**Phaeodactylum tricornutum cultures with Marinobacter strain 3-2 compared with axenic cultures: proteome**

Phaeodactylum tricornutum was grown either axenically or in long-term co-culture with Marinobacter strain 3-2, a bacterium that attaches to the diatom, uses small algal-released molecules such as glycolate and enhances algal growth. Whole culture pellets were compared by shotgun proteomics, so bacterial proteins appear alongside those of the alga.

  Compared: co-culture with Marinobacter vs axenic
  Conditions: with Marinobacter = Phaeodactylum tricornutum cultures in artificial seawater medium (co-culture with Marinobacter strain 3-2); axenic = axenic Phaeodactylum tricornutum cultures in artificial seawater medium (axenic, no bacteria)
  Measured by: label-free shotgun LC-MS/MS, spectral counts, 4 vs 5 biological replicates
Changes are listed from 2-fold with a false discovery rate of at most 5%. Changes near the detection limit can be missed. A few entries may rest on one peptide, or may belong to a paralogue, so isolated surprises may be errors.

Of 8290 proteins compared, 1 was higher and none lower in “with Marinobacter” than in “axenic”.

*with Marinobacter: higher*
  2785632672 – Ga0264245_3945 translation elongation factor 1A (EF-1A/EF-Tu); 9.3×, 4/4 agree

The protein that passes the test is the bacterial translation elongation factor EF-Tu, an abundant protein that marks the presence of Marinobacter cells and does not indicate an algal response. Marinobacter stays at low cell densities, so few of its proteins reach detectable levels, and the study found the diatom proteome in co-culture not statistically different from that of axenic cultures.